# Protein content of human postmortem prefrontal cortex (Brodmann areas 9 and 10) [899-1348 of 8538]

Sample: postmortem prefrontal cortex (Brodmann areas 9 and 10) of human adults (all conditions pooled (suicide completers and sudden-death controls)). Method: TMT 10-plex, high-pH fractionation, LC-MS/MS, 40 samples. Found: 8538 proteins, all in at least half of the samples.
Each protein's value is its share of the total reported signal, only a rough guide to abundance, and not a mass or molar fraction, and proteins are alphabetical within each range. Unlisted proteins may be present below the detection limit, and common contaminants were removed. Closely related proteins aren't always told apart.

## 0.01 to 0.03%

- ABCB8
- ABCE1
- ABI2
- ABLIM2
- ACADM
- ACBD7
- ACOT9
- ACTR2
- ADGRL1
- AGAP3
- AGRN
- AJM1
- AK4
- AKAP9
- AKR1A1
- AKR1B1
- AKR7A2
- ALDH1A1
- AMPD2
- ANK1
- ANKFY1
- ANKMY2
- ANP32A
- ANXA1
- ANXA11
- ANXA7
- AP1G1
- AP1M1
- AP3M2
- APOB
- APOE
- APPL1
- ARCN1
- ARFGAP1
- ARFGEF3
- ARHGAP1
- ARHGAP21
- ARHGAP26
- ARHGAP35
- ARHGAP44
- ARHGAP5
- ARHGEF11
- ARHGEF12
- ARL8B
- ARPC1A
- ARPC4
- ASAP1
- ATG2B
- ATP1B2
- ATP5F1E
- ATP5IF1
- ATP5MG
- BAG6
- BCAS1
- BCR
- BLTP1
- BLVRA
- BRAF
- BRSK1
- C2CD5
- C4A
- CA1
- CACNA2D3
- CACNB4
- CADM1
- CALB1
- CALB2
- CALCOCO1
- CAMKK1
- CAMSAP3
- CAPRIN1
- CAPZA2
- CASK
- CAVIN1
- CC2D1A
- CCAR2
- CCDC6
- CCDC93
- CDC42BPA
- CDH10
- CDH2
- CDK5
- CEP170
- CFL2
- CHCHD6
- CLASP1
- CLSTN1
- CMAS
- CMPK1
- COL1A1
- COMT
- COPB1
- COPS2
- COPS4
- CORO7
- CPE
- CPLX1
- CPNE5
- CRACDL
- CROCC
- CSRP1
- CTBP1
- CYB5R3
- DBNL
- DCTN4
- DDX39B
- DDX3X
- DDX46
- DGKB
- DGKZ
- DHX15
- DHX30
- DIAPH1
- DIRAS2
- DLGAP3
- DMXL1
- DNAJA1
- DNAJA3
- DNAJB2
- DNAJB4
- DNAJC5
- DOCK3
- DOCK9
- DYNC1I2
- DYNLL2
- EEF1D
- EFR3B
- EFTUD2
- EIF4A2
- EIF4G1
- EIF4H
- EIF5A
- EIF5B
- ELAVL2
- ELOB
- EMC1
- ENOPH1
- EPHA4
- EPHX1
- EPN1
- ERC1
- ESYT2
- ETFDH
- EXOC1
- EXOC2
- EXOC4
- EXOC7
- EXOC8
- FAM162A
- FAM81A
- FARP1
- FBXO41
- FERMT2
- FKBP3
- FKBP8
- FLII
- FLNC
- FN1
- FSD1
- FUBP1
- FYN
- G6PD
- GABARAPL2
- GABBR2
- GAD2
- GAK
- GAS7
- GFM1
- GIT1
- GJA1
- GK
- GLG1
- GLO1
- GNA11
- GNAI1
- GNB2
- GNG3
- GOLGA4
- GPD1L
- GPX4
- GRB2
- GRHPR
- GRIA1
- GRM3
- GRM5
- GSK3A
- GSPT1
- GUCY1A2
- GUCY1B3
- H1-0
- H2BC26
- HAGH
- HAPLN1
- HARS1
- HEBP1
- HERC1
- HIBADH
- HIBCH
- HINT1
- HOOK3
- HP
- HRAS
- HSD17B10
- HSD17B12
- HSPB1
- IGKV3-11
- IGSF21
- ILF2
- IMPA1
- INF2
- INPP5A
- IPO5
- IQGAP1
- ITGAV
- KALRN
- KARS1
- KCTD16
- KIAA0368
- KIAA1549L
- KIF3B
- KIF5A
- LAMA5
- LANCL2
- LARS2
- LMO7
- LRRC57
- LRRC7
- LRSAM1
- LZTFL1
- MACROH2A1
- MAGI2
- MAP7D1
- MAP7D2
- MAPK10
- MAPK8IP3
- MARK1
- MARS1
- MAST1
- MAT2A
- MCCC2
- ME1
- ME2
- MIA3
- MTCH2
- MTOR
- MYEF2
- MYL12A
- MYLK
- MYO1B
- NAP1L4
- NAXD
- NCEH1
- NCS1
- NDUFA12
- NDUFA5
- NDUFAF2
- NDUFB5
- NDUFB8
- NDUFB9
- NDUFC2
- NDUFS6
- NDUFS7
- NDUFS8
- NEO1
- NGEF
- NOMO1
- NOVA1
- NPTX1
- NUCB1
- NUMBL
- OCRL
- OGA
- OLFM1
- OSBP
- OTUB1
- PACSIN2
- PANK4
- PCDH9
- PCYOX1
- PDIA6
- PDK3
- PDXK
- PGAM5
- PGM2L1
- PHACTR1
- PIK3R4
- PIN1
- PLAA
- PLCG1
- PLCL2
- PLEKHA5
- PLEKHA6
- PLXNA2
- PNPLA6
- PNPT1
- POR
- PPIF
- PPM1A
- PPME1
- PPP1R12A
- PPP1R9A
- PPP2CA
- PPP3CB
- PREPL
- PRKAR1A
- PRODH
- PSMA1
- PSMA3
- PSMA4
- PSMA7
- PSMC4
- PSMC5
- PSMD11
- PSMD12
- PSMD13
- PSMD6
- PSPC1
- PTGES2
- PTGFRN
- PTGR1
- PTPRF
- QARS1
- RAB11FIP5
- RAB5A
- RAB6A
- RABGAP1
- RACK1
- RAD23B
- RAP1GAP
- RAP1GDS1
- RASAL1
- RASGRF2
- RBMX
- RELCH
- RFTN1
- RGS6
- RHEB
- RHOB
- RNH1
- RPL13A
- RPL24
- RPL4
- RPL7
- RPL7A
- RPLP2
- RPS10
- RPS11
- RPS19
- RPS2
- RPS4X
- RPS7
- RPS8
- RPS9
- RRBP1
- S100A1
- S100A13
- SACM1L
- SACS
- SCAI
- SCAMP1
- SCAMP5
- SCCPDH
- SCG2
- SCN2B
- SCP2
- SEC22B
- SEC24C
- SEC62
- SERBP1
- SERPINA1
- SERPINE2
- SF3B3
- SH3BGRL
- SH3KBP1
- SHANK1
- SLC25A24
- SLC25A25
- SLC25A4
- SLC2A3
- SMARCC2
- SNCB
- SNTA1
- SNX1
- SNX6
- SORL1
- SPAG9
- SPART
- SPG7
- SPTA1
- SRGAP3
- SRI
- SSB
- STAT1
- STRN
- STUB1
- STX12
- STX7
- STXBP5L
- SUB1
- SUCLG2
- SUGP2
- SUGT1
- SYNCRIP
- TANC2
- TAOK1
- TARS1
- TAX1BP1
- TBC1D10B
- TBCA
- TBCB
- TBK1
- TEX2
- TFAM
- THOP1
- THY1
- TIPRL
- TMOD1
- TNC
- TOMM40
- TOP2B
- TRAPPC9
- TRIM28
- TRIM3
- TTC7B
- TWF2
- TXN
- UBA6
- UBE2M
- UBE2V2
- UBXN6
- UPF1
- VAMP1
- VAT1
- VAT1L
- VBP1
- VCPIP1
- VPS26A
- VPS26B
- VPS29
- VPS35
- VPS50
- VWA8
- WARS1
- WDR44
- WDR47
- WDR48
- WNK2
- XPNPEP1
- XPO1
- YKT6